**F54F2.7 Uncharacterized protein F54F2.7 in Caenorhabditis elegans**

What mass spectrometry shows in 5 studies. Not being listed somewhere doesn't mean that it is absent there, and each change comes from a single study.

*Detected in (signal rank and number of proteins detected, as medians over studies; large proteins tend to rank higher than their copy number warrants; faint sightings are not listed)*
- whole body: no. 3200 of 5200 (3 studies, 2500 to 3700)
- young adult: no. 3300 of 5400 (1 study)

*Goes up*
- ncl-1 RNAi vs control RNAi at adult day 12 — whole adult Caenorhabditis elegans worms fed E. coli HT115 — 2.1x (n=5)